## Intraperitoneal clindamycin and intestinal bile acids in female mice

Female mice received clindamycin by intraperitoneal injection and were compared with untreated female mice. Clindamycin is a lincosamide that strongly affects gut anaerobes and is a classic risk factor for Clostridioides difficile infection. Gut bacteria deconjugate host bile acids and produce secondary bile acids that restrain C. difficile.

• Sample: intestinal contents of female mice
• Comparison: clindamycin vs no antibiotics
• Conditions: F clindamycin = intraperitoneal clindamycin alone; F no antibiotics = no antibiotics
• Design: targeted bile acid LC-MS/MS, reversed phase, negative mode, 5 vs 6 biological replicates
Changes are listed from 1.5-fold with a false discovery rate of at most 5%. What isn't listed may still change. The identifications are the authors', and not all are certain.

Of 25 compounds tested, none was higher and 8 lower in “F clindamycin” than in “F no antibiotics”.

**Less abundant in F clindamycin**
• Deoxycholic acid [10000×, 5/5 agree]
• Ursodeoxycholic acid [2600×, 5/5 agree]
• Taurodeoxycholic acid [2000×, 5/5 agree]
• Omega-muricholic acid [160×, 5/5 agree]
• Hyodeoxycholic acid [150×, 5/5 agree]
• beta-Muricholic acid [120×, 5/5 agree]
• alpha-Muricholic acid [110×, 5/5 agree]
• Hyocholic acid [110×, 5/5 agree]

The decreases involve bacterially derived species: deoxycholic, taurodeoxycholic, ursodeoxycholic, omega-muricholic and hyodeoxycholic acid, plus unconjugated alpha- and beta-muricholic and hyocholic acid, which need bacterial deconjugation.